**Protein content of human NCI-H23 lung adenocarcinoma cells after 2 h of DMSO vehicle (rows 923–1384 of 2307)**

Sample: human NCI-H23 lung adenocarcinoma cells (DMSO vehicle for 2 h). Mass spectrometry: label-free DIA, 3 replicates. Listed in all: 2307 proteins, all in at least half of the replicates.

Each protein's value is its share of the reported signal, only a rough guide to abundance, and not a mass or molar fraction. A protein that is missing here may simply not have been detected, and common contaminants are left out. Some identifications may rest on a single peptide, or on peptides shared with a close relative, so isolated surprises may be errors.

CEBPZ (CCAAT/enhancer-binding protein zeta): 0.015%; PRPF40A (Pre-mRNA-processing factor 40 homolog A): 0.015%; FAM162A (Protein FAM162A): 0.015%; LAP3 (Cytosol aminopeptidase): 0.015%; DR1 (Protein Dr1): 0.015%; PAIP1 (Polyadenylate-binding protein-interacting protein 1): 0.015%; ADSS2 (Adenylosuccinate synthetase isozyme 2): 0.015%; RTRAF (RNA transcription, translation and transport factor protein): 0.015%; SCFD2 (Sec1 family domain-containing protein 2): 0.015%; SUCLG1 (Succinate--CoA ligase [ADP/GDP-forming] subunit alpha, mitochondrial): 0.015%; POLR2A (DNA-directed RNA polymerase II subunit RPB1): 0.015%; PAK2/PAK3/PAK1 (Serine/threonine-protein kinase PAK 2): 0.015%; PPME1 (Protein phosphatase methylesterase 1): 0.015%; MRPS18B (Small ribosomal subunit protein mS40): 0.015%; FDXR (NADPH:adrenodoxin oxidoreductase, mitochondrial): 0.015%; CALD1 (Caldesmon): 0.015%; IGF2BP3 (Insulin-like growth factor 2 mRNA-binding protein 3): 0.015%; ANXA6 (Annexin A6): 0.015%; MTA2 (Metastasis-associated protein MTA2): 0.015%; TRA2B (Transformer-2 protein homolog beta): 0.014%; PREP (Prolyl endopeptidase): 0.014%; UBE2I (SUMO-conjugating enzyme UBC9): 0.014%; COX20 (Cytochrome c oxidase assembly protein COX20, mitochondrial): 0.014%; EEF1E1 (Eukaryotic translation elongation factor 1 epsilon-1): 0.014%; HP1BP3 (Heterochromatin protein 1-binding protein 3): 0.014%.
NLE1 (Notchless protein homolog 1): 0.014%; FARSB (Phenylalanine--tRNA ligase beta subunit): 0.014%; TAPBP (Tapasin): 0.014%; GPX4 (Phospholipid hydroperoxide glutathione peroxidase GPX4): 0.014%; MAP2K2 (Dual specificity mitogen-activated protein kinase kinase 2): 0.014%; ZBTB9 (Zinc finger and BTB domain-containing protein 9): 0.014%; TFG (Protein TFG): 0.014%; EIF2A (Eukaryotic translation initiation factor 2A): 0.014%; DDI2 (Protein DDI1 homolog 2): 0.014%; SRSF11 (Serine/arginine-rich splicing factor 11): 0.014%; WDR12 (Ribosome biogenesis protein WDR12): 0.014%; RAB5C (Ras-related protein Rab-5C): 0.014%; SART1 (U4/U6.U5 tri-snRNP-associated protein 1): 0.014%; PRPF3 (U4/U6 small nuclear ribonucleoprotein Prp3): 0.014%; GEMIN5 (Gem-associated protein 5): 0.014%; VPS35 (Vacuolar protein sorting-associated protein 35): 0.014%; SNX3 (Sorting nexin-3): 0.014%; LAS1L (Ribosomal biogenesis protein LAS1L): 0.014%; RAVER1 (Ribonucleoprotein PTB-binding 1): 0.014%; DYNC1I2 (Cytoplasmic dynein 1 intermediate chain 2): 0.014%; GSN (Gelsolin): 0.014%; NUP43 (Nucleoporin Nup43): 0.014%; WDR36 (WD repeat-containing protein 36): 0.014%; DNM1L (Dynamin-1-like protein): 0.014%; KIF1A (Kinesin-like protein KIF1A): 0.014%.
FAM3C (Protein FAM3C): 0.014%; PMPCA (Mitochondrial-processing peptidase subunit alpha): 0.014%; VPS4B (Vacuolar protein sorting-associated protein 4B): 0.014%; DRAP1 (Dr1-associated corepressor): 0.014%; LYAR (Cell growth-regulating nucleolar protein): 0.014%; GRSF1 (G-rich sequence factor 1): 0.014%; CGAS (Cyclic GMP-AMP synthase): 0.014%; ESYT1 (Extended synaptotagmin-1): 0.014%; DDX46 (Probable ATP-dependent RNA helicase DDX46): 0.014%; ACIN1 (Apoptotic chromatin condensation inducer in the nucleus): 0.014%; DPP9 (Dipeptidyl peptidase 9): 0.014%; UBE2V2 (Ubiquitin-conjugating enzyme E2 variant 2): 0.014%; LETM1 (Mitochondrial proton/calcium exchanger protein): 0.014%; MYO1C (Unconventional myosin-Ic): 0.014%; FAF2 (FAS-associated factor 2): 0.014%; FLII (Protein flightless-1 homolog): 0.014%; KIF11 (Kinesin-like protein KIF11): 0.014%; ARL1 (ADP-ribosylation factor-like protein 1): 0.014%; SLC16A1 (Monocarboxylate transporter 1): 0.014%; UBAP2L (Ubiquitin-associated protein 2-like): 0.014%; COMT (Catechol O-methyltransferase): 0.014%; POLR2B (DNA-directed RNA polymerase II subunit RPB2): 0.014%; PYGB (Glycogen phosphorylase, brain form): 0.014%; DDX56 (Probable ATP-dependent RNA helicase DDX56): 0.014%; SAMM50 (Sorting and assembly machinery component 50 homolog): 0.013%.
ASPSCR1 (Tether containing UBX domain for GLUT4): 0.013%; TXNDC5 (Thioredoxin domain-containing protein 5): 0.013%; XRN2 (5'-3' exoribonuclease 2): 0.013%; CGGBP1 (CGG triplet repeat-binding protein 1): 0.013%; UBE2S (Ubiquitin-conjugating enzyme E2 S): 0.013%; HK2 (Hexokinase-2): 0.013%; IST1 (IST1 homolog): 0.013%; PSMA2 (Proteasome subunit alpha type-2): 0.013%; APEH (Acylamino-acid-releasing enzyme): 0.013%; EIF4G1 (Eukaryotic translation initiation factor 4 gamma 1): 0.013%; SMC4 (Structural maintenance of chromosomes protein 4): 0.013%; DUSP12 (Dual specificity protein phosphatase 12): 0.013%; PNN (Pinin): 0.013%; USP39 (Ubiquitin carboxyl-terminal hydrolase 39): 0.013%; CD2BP2 (CD2 antigen cytoplasmic tail-binding protein 2): 0.013%; RPL23A (Large ribosomal subunit protein uL23): 0.013%; RPA2 (Replication protein A 32 kDa subunit): 0.013%; TSR1 (Pre-rRNA-processing protein TSR1 homolog): 0.013%; AFG3L2 (Mitochondrial inner membrane m-AAA protease component AFG3L2): 0.013%; RDH11 (Retinol dehydrogenase 11): 0.013%; YWHAH (14-3-3 protein eta): 0.013%; PSMD12 (26S proteasome non-ATPase regulatory subunit 12): 0.013%; CUL1 (Cullin-1): 0.013%; DNAJB1 (DnaJ homolog subfamily B member 1): 0.013%; ARPC2 (Actin-related protein 2/3 complex subunit 2): 0.013%.
AAMP (Angio-associated migratory cell protein): 0.013%; HEBP1 (Heme-binding protein 1): 0.013%; PCNP (PEST proteolytic signal-containing nuclear protein): 0.013%; IL18 (Interleukin-18): 0.013%; CCAR1 (Cell division cycle and apoptosis regulator protein 1): 0.013%; EXOSC6 (Exosome complex component MTR3): 0.013%; YKT6 (Synaptobrevin homolog YKT6): 0.013%; PRPF4 (U4/U6 small nuclear ribonucleoprotein Prp4): 0.013%; DLD (Dihydrolipoyl dehydrogenase, mitochondrial): 0.013%; PSMC1 (26S proteasome regulatory subunit 4): 0.013%; FTSJ3 (pre-rRNA 2'-O-ribose RNA methyltransferase FTSJ3): 0.013%; BYSL (Bystin): 0.013%; SEPTIN14/SEPTIN7 (Septin-14): 0.013%; DIABLO (Diablo IAP-binding mitochondrial protein): 0.013%; NDUFS1 (NADH-ubiquinone oxidoreductase 75 kDa subunit, mitochondrial): 0.013%; ALDH18A1 (Delta-1-pyrroline-5-carboxylate synthase): 0.013%; NUP85 (Nuclear pore complex protein Nup85): 0.013%; MRPS23 (Small ribosomal subunit protein mS23): 0.013%; RAB8B/RAB1A/RAB1B/… (Ras-related protein Rab-8B): 0.013%; TECR (Very-long-chain enoyl-CoA reductase): 0.013%; CHTOP (Chromatin target of PRMT1 protein): 0.013%; SSR1 (Translocon-associated protein subunit alpha): 0.013%; CNPY2 (Protein canopy homolog 2): 0.013%; TIAL1/TIA1 (Nucleolysin TIAR): 0.013%; AP3B1 (AP-3 complex subunit beta-1): 0.013%.
PPP1R18 (Phostensin): 0.013%; EMC1 (ER membrane protein complex subunit 1): 0.013%; TPR (Nucleoprotein TPR): 0.013%; SSR4 (Translocon-associated protein subunit delta): 0.013%; AASDHPPT (L-aminoadipate-semialdehyde dehydrogenase-phosphopantetheinyl transferase): 0.013%; HDLBP (Vigilin): 0.013%; EXOSC5 (Exosome complex component RRP46): 0.013%; EIF5 (Eukaryotic translation initiation factor 5): 0.013%; NOC2L (Nucleolar complex protein 2 homolog): 0.013%; CXADR (Coxsackievirus and adenovirus receptor): 0.013%; SHMT1 (Serine hydroxymethyltransferase, cytosolic): 0.013%; EMD (Emerin): 0.013%; CLTB (Clathrin light chain B): 0.012%; PFDN1 (Prefoldin subunit 1): 0.012%; TARDBP (TAR DNA-binding protein 43): 0.012%; ATP5PD (ATP synthase peripheral stalk subunit d, mitochondrial): 0.012%; BCCIP (BRCA2 and CDKN1A-interacting protein): 0.012%; UTP18 (U3 small nucleolar RNA-associated protein 18 homolog): 0.012%; MTREX (Exosome RNA helicase MTR4): 0.012%; VAMP2/VAMP3 (Vesicle-associated membrane protein 2): 0.012%; BAX (Apoptosis regulator BAX): 0.012%; ETFA (Electron transfer flavoprotein subunit alpha, mitochondrial): 0.012%; HNRNPF (Heterogeneous nuclear ribonucleoprotein F): 0.012%; PDHB (Pyruvate dehydrogenase E1 component subunit beta, mitochondrial): 0.012%; LYPLA1 (Acyl-protein thioesterase 1): 0.012%.
ATP6V1A (V-type proton ATPase catalytic subunit A): 0.012%; OSTC (Oligosaccharyltransferase complex subunit OSTC): 0.012%; PPA1 (Inorganic pyrophosphatase): 0.012%; MT-ATP6 (ATP synthase F(0) complex subunit a): 0.012%; UBE2K (Ubiquitin-conjugating enzyme E2 K): 0.012%; CYFIP1 (Cytoplasmic FMR1-interacting protein 1): 0.012%; MAPK15 (Mitogen-activated protein kinase 15): 0.012%; MRPL12 (Large ribosomal subunit protein bL12m): 0.012%; DYNLL1/DYNLL2 (Dynein light chain 1, cytoplasmic): 0.012%; HSPBP1 (Hsp70-binding protein 1): 0.012%; PFN2 (Profilin-2): 0.012%; GCLM (Glutamate--cysteine ligase regulatory subunit): 0.012%; USP7 (Ubiquitin carboxyl-terminal hydrolase 7): 0.012%; KRAS (GTPase KRas): 0.012%; SMC1A (Structural maintenance of chromosomes protein 1A): 0.012%; MAD1L1 (Mitotic spindle assembly checkpoint protein MAD1): 0.012%; ANXA11 (Annexin A11): 0.012%; RAB13 (Ras-related protein Rab-13): 0.012%; GMPR2 (GMP reductase 2): 0.012%; KDM1A (Lysine-specific histone demethylase 1A): 0.012%; FKBP2 (Peptidyl-prolyl cis-trans isomerase FKBP2): 0.012%; PELP1 (Proline-, glutamic acid- and leucine-rich protein 1): 0.012%; MTCH2 (Mitochondrial carrier homolog 2): 0.012%; RPA3 (Replication protein A 14 kDa subunit): 0.012%; RAB21 (Ras-related protein Rab-21): 0.012%.
HDGF (Hepatoma-derived growth factor): 0.012%; GFUS (GDP-L-fucose synthase): 0.012%; TBCD (Tubulin-specific chaperone D): 0.012%; WARS1 (Tryptophan--tRNA ligase, cytoplasmic): 0.012%; SNW1 (SNW domain-containing protein 1): 0.012%; SRPRB (Signal recognition particle receptor subunit beta): 0.012%; HSPA14 (Heat shock 70 kDa protein 14): 0.012%; APMAP (Adipocyte plasma membrane-associated protein): 0.012%; SEPTIN9 (Septin-9): 0.012%; SHC1 (SHC-transforming protein 1): 0.012%; SLC2A1 (Solute carrier family 2, facilitated glucose transporter member 1): 0.012%; FLOT1 (Flotillin-1): 0.012%; UBR4 (E3 ubiquitin-protein ligase UBR4): 0.012%; OPA1 (Dynamin-like GTPase OPA1, mitochondrial): 0.012%; DLST (Dihydrolipoyllysine-residue succinyltransferase component of 2-oxoglutarate dehydrogenase complex, mitochondrial): 0.012%; ARHGEF2 (Rho guanine nucleotide exchange factor 2): 0.012%; PCK2 (Phosphoenolpyruvate carboxykinase [GTP], mitochondrial): 0.012%; CACYBP (Calcyclin-binding protein): 0.012%; SAE1 (SUMO-activating enzyme subunit 1): 0.012%; NCAPH (Condensin complex subunit 2): 0.012%; PSMD9 (26S proteasome non-ATPase regulatory subunit 9): 0.012%; BAG3 (BAG family molecular chaperone regulator 3): 0.012%; ALDH7A1 (Alpha-aminoadipic semialdehyde dehydrogenase): 0.012%; ANKHD1 (Ankyrin repeat and KH domain-containing protein 1): 0.012%; LARP1B/LARP1 (La-related protein 1B): 0.012%.
ZNF428 (Zinc finger protein 428): 0.012%; UBA6 (Ubiquitin-like modifier-activating enzyme 6): 0.012%; ZPR1 (Zinc finger protein ZPR1): 0.012%; TMED9 (Transmembrane emp24 domain-containing protein 9): 0.012%; IGBP1 (Immunoglobulin-binding protein 1): 0.012%; ACAT1 (Acetyl-CoA acetyltransferase, mitochondrial): 0.012%; CAB39 (Calcium-binding protein 39): 0.012%; UQCR10 (Cytochrome b-c1 complex subunit 9): 0.012%; NIT2 (Omega-amidase NIT2): 0.012%; DNAJC9 (DnaJ homolog subfamily C member 9): 0.012%; NUDT21 (Cleavage and polyadenylation specificity factor subunit 5): 0.011%; HDGFL2 (Hepatoma-derived growth factor-related protein 2): 0.011%; KIF4A/KIF4B (Chromosome-associated kinesin KIF4A): 0.011%; DAD1 (Dolichyl-diphosphooligosaccharide--protein glycosyltransferase subunit DAD1): 0.011%; PMPCB (Mitochondrial-processing peptidase subunit beta): 0.011%; NUDT1 (Oxidized purine nucleoside triphosphate hydrolase): 0.011%; HGH1 (Protein HGH1 homolog): 0.011%; SYNGR2 (Synaptogyrin-2): 0.011%; RBM17 (Splicing factor 45): 0.011%; ANXA4 (Annexin A4): 0.011%; LBR (Delta(14)-sterol reductase LBR): 0.011%; CSTF3 (Cleavage stimulation factor subunit 3): 0.011%; CIAPIN1 (Anamorsin): 0.011%; RAB18 (Ras-related protein Rab-18): 0.011%; FBXO22 (F-box only protein 22): 0.011%.
SRP72 (Signal recognition particle subunit SRP72): 0.011%; CPT1A (Carnitine O-palmitoyltransferase 1, liver isoform): 0.011%; HNRNPLL (Heterogeneous nuclear ribonucleoprotein L-like): 0.011%; DHX57 (Putative ATP-dependent RNA helicase DHX57): 0.011%; TGM2 (Protein-glutamine gamma-glutamyltransferase 2): 0.011%; OGFR (Opioid growth factor receptor): 0.011%; LSG1 (Large subunit GTPase 1 homolog): 0.011%; VPS29 (Vacuolar protein sorting-associated protein 29): 0.011%; CCT6B (T-complex protein 1 subunit zeta-2): 0.011%; EXOSC2 (Exosome complex component RRP4): 0.011%; PQBP1 (Polyglutamine-binding protein 1): 0.011%; NDUFA9 (NADH dehydrogenase [ubiquinone] 1 alpha subcomplex subunit 9, mitochondrial): 0.011%; PSMD5 (26S proteasome non-ATPase regulatory subunit 5): 0.011%; RDX (Radixin): 0.011%; LUC7L3 (Luc7-like protein 3): 0.011%; NUP35 (Nucleoporin NUP35): 0.011%; RBM12 (RNA-binding protein 12): 0.011%; PRMT3 (Protein arginine N-methyltransferase 3): 0.011%; UBTF (Nucleolar transcription factor 1): 0.011%; LSM8 (U6 snRNA-associated Sm-like protein LSm8): 0.011%; RBM25 (RNA-binding protein 25): 0.011%; PRKAR2A (cAMP-dependent protein kinase type II-alpha regulatory subunit): 0.011%; TWF1 (Twinfilin-1): 0.011%; ACTC1/ACTA2/ACTA1/… (Actin, alpha cardiac muscle 1): 0.011%; ME2 (NAD-dependent malic enzyme, mitochondrial): 0.011%.
SYT4 (Synaptotagmin-4): 0.011%; HM13 (Signal peptide peptidase): 0.011%; SFXN1 (Sideroflexin-1): 0.011%; LRRC40 (Leucine-rich repeat-containing protein 40): 0.011%; UBE2L3 (Ubiquitin-conjugating enzyme E2 L3): 0.011%; FAM98B (Protein FAM98B): 0.011%; SUCLA2 (Succinate--CoA ligase [ADP-forming] subunit beta, mitochondrial): 0.011%; MMS19 (MMS19 nucleotide excision repair protein homolog): 0.011%; MRPS34 (Small ribosomal subunit protein mS34): 0.011%; RFC2 (Replication factor C subunit 2): 0.011%; RO60 (RNA-binding protein RO60): 0.011%; VKORC1 (Vitamin K epoxide reductase complex subunit 1): 0.011%; DNPEP (Aspartyl aminopeptidase): 0.011%; DAP3 (Small ribosomal subunit protein mS29): 0.011%; SCP2 (Sterol carrier protein 2): 0.011%; ELAC2 (Zinc phosphodiesterase ELAC protein 2): 0.011%; DKC1 (H/ACA ribonucleoprotein complex subunit DKC1): 0.011%; CTNNA2/CTNNA1 (Catenin alpha-2): 0.011%; PRDX4 (Peroxiredoxin-4): 0.011%; MAPK1 (Mitogen-activated protein kinase 1): 0.011%; ERH (Enhancer of rudimentary homolog): 0.011%; HIBCH (3-hydroxyisobutyryl-CoA hydrolase, mitochondrial): 0.011%; DHFR (Dihydrofolate reductase): 0.011%; LRRFIP1 (Leucine-rich repeat flightless-interacting protein 1): 0.011%; PAFAH1B1 (Platelet-activating factor acetylhydrolase IB subunit beta): 0.011%.
OXSR1 (Serine/threonine-protein kinase OSR1): 0.011%; UPP1 (Uridine phosphorylase 1): 0.011%; CHORDC1 (Cysteine and histidine-rich domain-containing protein 1): 0.011%; RRM1 (Ribonucleoside-diphosphate reductase large subunit): 0.011%; NUP205 (Nuclear pore complex protein Nup205): 0.011%; SEC23A (Protein transport protein Sec23A): 0.011%; GPATCH4 (G patch domain-containing protein 4): 0.011%; IMP4 (U3 small nucleolar ribonucleoprotein protein IMP4): 0.011%; MKI67 (Proliferation marker protein Ki-67): 0.011%; TSFM (Elongation factor Ts, mitochondrial): 0.011%; PDCD6IP (Programmed cell death 6-interacting protein): 0.011%; CPSF7 (Cleavage and polyadenylation specificity factor subunit 7): 0.011%; IQGAP1 (Ras GTPase-activating-like protein IQGAP1): 0.011%; SMARCE1 (SWI/SNF-related matrix-associated actin-dependent regulator of chromatin subfamily E member 1): 0.011%; TXNDC9 (Thioredoxin domain-containing protein 9): 0.011%; NSDHL (Sterol-4-alpha-carboxylate 3-dehydrogenase, decarboxylating): 0.011%; CISD2 (CDGSH iron-sulfur domain-containing protein 2): 0.011%; CAPNS1 (Calpain small subunit 1): 0.011%; DDX23 (Probable ATP-dependent RNA helicase DDX23): 0.011%; EPHA2 (Ephrin type-A receptor 2): 0.011%; DIS3 (Exosome complex exonuclease RRP44): 0.01%; NDUFA5 (NADH dehydrogenase [ubiquinone] 1 alpha subcomplex subunit 5): 0.01%; CNBP (CCHC-type zinc finger nucleic acid binding protein): 0.01%; RFC4 (Replication factor C subunit 4): 0.01%; SQOR (Sulfide:quinone oxidoreductase, mitochondrial): 0.01%.
KIF2C (Kinesin-like protein KIF2C): 0.01%; BMS1 (Ribosome biogenesis protein BMS1 homolog): 0.01%; AARSD1 (Alanyl-tRNA editing protein Aarsd1): 0.01%; SMCHD1 (Structural maintenance of chromosomes flexible hinge domain-containing protein 1): 0.01%; TYMS (Thymidylate synthase): 0.01%; IFT27 (Intraflagellar transport protein 27 homolog): 0.01%; RRP1B (Ribosomal RNA processing protein 1 homolog B): 0.01%; ARHGDIA (Rho GDP-dissociation inhibitor 1): 0.01%; AP1G1 (AP-1 complex subunit gamma-1): 0.01%; NUDT4/NUDT10/NUDT11/… (Diphosphoinositol polyphosphate phosphohydrolase 2): 0.01%; HK1 (Hexokinase-1): 0.01%; PPP3CA/PPP3CB (Protein phosphatase 3 catalytic subunit alpha): 0.01%; HNRNPUL2 (Heterogeneous nuclear ribonucleoprotein U-like protein 2): 0.01%; THOC2 (THO complex subunit 2): 0.01%; RABGGTA (Geranylgeranyl transferase type-2 subunit alpha): 0.01%; TIMM50 (Mitochondrial import inner membrane translocase subunit TIM50): 0.01%; NSA2 (Ribosome biogenesis protein NSA2 homolog): 0.01%; GTF2I (General transcription factor II-I): 0.01%; NCAPG (Condensin complex subunit 3): 0.01%; RPN2 (Dolichyl-diphosphooligosaccharide--protein glycosyltransferase subunit 2): 0.01%; UTP14A (U3 small nucleolar RNA-associated protein 14 homolog A): 0.01%; PPP6R3 (Serine/threonine-protein phosphatase 6 regulatory subunit 3): 0.01%; NUP98 (Nuclear pore complex protein Nup98-Nup96): 0.01%; KIF2A (Kinesin-like protein KIF2A): 0.01%; AGFG1 (Arf-GAP domain and FG repeat-containing protein 1): 0.01%.
IK (Protein Red): 0.01%; DLGAP5 (Disks large-associated protein 5): 0.01%; RBM28 (RNA-binding protein 28): 0.0099%; CHURC1 (Protein Churchill): 0.0099%; MOGS (Mannosyl-oligosaccharide glucosidase): 0.0099%; TXLNA (Alpha-taxilin): 0.0099%; RCN1 (Reticulocalbin-1): 0.0099%; COPS5 (COP9 signalosome complex subunit 5): 0.0099%; COPB1 (Coatomer subunit beta): 0.0099%; DDX10 (Probable ATP-dependent RNA helicase DDX10): 0.0099%; AIMP2 (Aminoacyl tRNA synthase complex-interacting multifunctional protein 2): 0.0099%; CIP2A (Protein CIP2A): 0.0099%; CKAP4 (Cytoskeleton-associated protein 4): 0.0099%; COX7A2 (Cytochrome c oxidase subunit 7A2, mitochondrial): 0.0099%; HEATR3 (HEAT repeat-containing protein 3): 0.0099%; SUPT6H (Transcription elongation factor SPT6): 0.0098%; CCDC43 (Coiled-coil domain-containing protein 43): 0.0098%; MRPL9 (Large ribosomal subunit protein bL9m): 0.0098%; UBE2C (Ubiquitin-conjugating enzyme E2 C): 0.0098%; CRNKL1 (Crooked neck-like protein 1): 0.0098%; TNPO3 (Transportin-3): 0.0098%; POLR2H (DNA-directed RNA polymerases I, II, and III subunit RPABC3): 0.0098%; TRIM25 (E3 ubiquitin/ISG15 ligase TRIM25): 0.0098%; SCFD1 (Sec1 family domain-containing protein 1): 0.0097%; UBE2D3/UBE2D2 (Ubiquitin-conjugating enzyme E2 D3): 0.0097%.
NIF3L1 (NIF3-like protein 1): 0.0097%; TTI1 (TELO2-interacting protein 1 homolog): 0.0097%; CYC1 (Cytochrome c1, heme protein, mitochondrial): 0.0097%; RAD50 (DNA repair protein RAD50): 0.0097%; PPP4C (Serine/threonine-protein phosphatase 4 catalytic subunit): 0.0097%; H2AC6/H2AC25/H2AC4 (Histone H2A type 1-C): 0.0097%; SHTN1 (Shootin-1): 0.0097%; MVP (Major vault protein): 0.0097%; PUS1 (Pseudouridylate synthase 1 homolog): 0.0096%; ARL3 (ADP-ribosylation factor-like protein 3): 0.0096%; SCO1 (Protein SCO1 homolog, mitochondrial): 0.0096%; SCRN1 (Secernin-1): 0.0096%; CD44 (CD44 antigen): 0.0096%; ITGA2 (Integrin alpha-2): 0.0096%; DNPH1 (5-hydroxymethyl-dUMP N-hydrolase): 0.0095%; PPP2R2A (Serine/threonine-protein phosphatase 2A 55 kDa regulatory subunit B alpha isoform): 0.0095%; TRIP12 (E3 ubiquitin-protein ligase TRIP12): 0.0095%; TFCP2 (Alpha-globin transcription factor CP2): 0.0095%; NAP1L4 (Nucleosome assembly protein 1-like 4): 0.0095%; TMX3 (Protein disulfide-isomerase TMX3): 0.0095%; DNM2 (Dynamin-2): 0.0095%; ACOT1 (Acyl-coenzyme A thioesterase 1): 0.0095%; ARHGAP1 (Rho GTPase-activating protein 1): 0.0094%; NPLOC4 (Nuclear protein localization protein 4 homolog): 0.0094%; PTPA (Serine/threonine-protein phosphatase 2A activator): 0.0094%.
NUCB1 (Nucleobindin-1): 0.0094%; CZIB (CXXC motif containing zinc binding protein): 0.0093%; VDAC3 (Non-selective voltage-gated ion channel VDAC3): 0.0093%; PTCD3 (Small ribosomal subunit protein mS39): 0.0093%; ABHD14B (Putative protein-lysine deacylase ABHD14B): 0.0093%; RANBP2 (E3 SUMO-protein ligase RanBP2): 0.0093%; COIL (Coilin): 0.0093%; GFPT1/GFPT2 (Glutamine--fructose-6-phosphate aminotransferase [isomerizing] 1): 0.0093%; ACTR2 (Actin-related protein 2): 0.0093%; GMPPB (Mannose-1-phosphate guanylyltransferase catalytic subunit beta): 0.0093%; ERRFI1 (ERBB receptor feedback inhibitor 1): 0.0092%; GATAD2B (Transcriptional repressor p66-beta): 0.0092%; PACSIN2 (Protein kinase C and casein kinase substrate in neurons protein 2): 0.0092%; SEPTIN10 (Septin-10): 0.0092%; CPNE1 (Copine-1): 0.0091%; NADK2 (NAD kinase 2, mitochondrial): 0.0091%; PWP1 (Periodic tryptophan protein 1 homolog): 0.0091%; AP1M1 (AP-1 complex subunit mu-1): 0.0091%; PRPSAP1/PRPSAP2 (Phosphoribosyl pyrophosphate synthase-associated protein 1): 0.0091%; PPIL4 (Peptidyl-prolyl cis-trans isomerase-like 4): 0.0091%; DNMT1 (DNA (cytosine-5)-methyltransferase 1): 0.0091%; GNPDA1/GNPDA2 (Glucosamine-6-phosphate deaminase 1): 0.0091%; CPSF2 (Cleavage and polyadenylation specificity factor subunit 2): 0.009%; SERPINB6 (Serpin B6): 0.009%; NAA15 (N-alpha-acetyltransferase 15, NatA auxiliary subunit): 0.009%.
NIFK (MKI67 FHA domain-interacting nucleolar phosphoprotein): 0.009%; CNOT1 (CCR4-NOT transcription complex subunit 1): 0.009%; RHEB (GTP-binding protein Rheb): 0.009%; MCMBP (Mini-chromosome maintenance complex-binding protein): 0.009%; ACO2 (Aconitate hydratase, mitochondrial): 0.009%; PDCD11 (Protein RRP5 homolog): 0.009%; CBX3 (Chromobox protein homolog 3): 0.009%; STXBP3 (Syntaxin-binding protein 3): 0.0089%; MYDGF (Myeloid-derived growth factor): 0.0089%; C12orf57 (Protein C10): 0.0089%; PLP2 (Proteolipid protein 2): 0.0089%; LIN7C (Protein lin-7 homolog C): 0.0089%; REL/NFKB2 (Proto-oncogene c-Rel): 0.0089%; NIP7 (60S ribosome subunit biogenesis protein NIP7 homolog): 0.0089%; TIMM9 (Mitochondrial import inner membrane translocase subunit Tim9): 0.0088%; CMPK1 (UMP-CMP kinase): 0.0088%; ALDH9A1 (4-trimethylaminobutyraldehyde dehydrogenase): 0.0088%; ETHE1 (Persulfide dioxygenase ETHE1, mitochondrial): 0.0088%; PCBD1 (Pterin-4-alpha-carbinolamine dehydratase): 0.0088%; DYNLRB1 (Dynein light chain roadblock-type 1): 0.0088%; RTCA (RNA 3'-terminal phosphate cyclase): 0.0088%; M6PR (Cation-dependent mannose-6-phosphate receptor): 0.0088%; THOP1 (Thimet oligopeptidase): 0.0087%; CUL3 (Cullin-3): 0.0087%; SMC3 (Structural maintenance of chromosomes protein 3): 0.0087%.
TMA7 (Translation machinery-associated protein 7): 0.0087%; CSNK2A1/CSNK2A3 (Casein kinase II subunit alpha): 0.0087%; COPS8 (COP9 signalosome complex subunit 8): 0.0087%; GPHN (Gephyrin): 0.0086%; SRSF4 (Serine/arginine-rich splicing factor 4): 0.0086%; VBP1 (Prefoldin subunit 3): 0.0086%; DCTN3 (Dynactin subunit 3): 0.0086%; SRPK1 (SRSF protein kinase 1): 0.0086%; PPP1CC (Serine/threonine-protein phosphatase PP1-gamma catalytic subunit): 0.0086%; SEC23IP (SEC23-interacting protein): 0.0086%; SDCBP (Syntenin-1): 0.0086%; SMC2 (Structural maintenance of chromosomes protein 2): 0.0086%; STEAP3 (Metalloreductase STEAP3): 0.0085%; PSME2 (Proteasome activator complex subunit 2): 0.0085%; PSMG1 (Proteasome assembly chaperone 1): 0.0085%; LONP1 (Lon protease homolog, mitochondrial): 0.0085%; UTP4 (U3 small nucleolar RNA-associated protein 4 homolog): 0.0085%; GNL1 (Guanine nucleotide-binding protein-like 1): 0.0085%; GPRC5A (Retinoic acid-induced protein 3): 0.0085%; NUP153 (Nuclear pore complex protein Nup153): 0.0085%; TRMT10C (tRNA methyltransferase 10 homolog C): 0.0085%; FLYWCH2 (FLYWCH family member 2): 0.0085%; PTPN1 (Tyrosine-protein phosphatase non-receptor type 1): 0.0085%; SEC11A (Signal peptidase complex catalytic subunit SEC11A): 0.0085%; FH (Fumarate hydratase, mitochondrial): 0.0085%.
DNTTIP2 (Deoxynucleotidyltransferase terminal-interacting protein 2): 0.0085%; BLVRB (Flavin reductase (NADPH)): 0.0084%; DDX54 (ATP-dependent RNA helicase DDX54): 0.0084%; LMAN1 (Protein ERGIC-53): 0.0084%; AAAS (Aladin): 0.0084%; YTHDF2 (YTH domain-containing family protein 2): 0.0084%; GFM1 (Elongation factor G, mitochondrial): 0.0084%; ESYT2 (Extended synaptotagmin-2): 0.0083%; EIF3K (Eukaryotic translation initiation factor 3 subunit K): 0.0083%; NOM1 (Nucleolar MIF4G domain-containing protein 1): 0.0083%; PDLIM5 (PDZ and LIM domain protein 5): 0.0083%; MARCKS (Myristoylated alanine-rich C-kinase substrate): 0.0083%.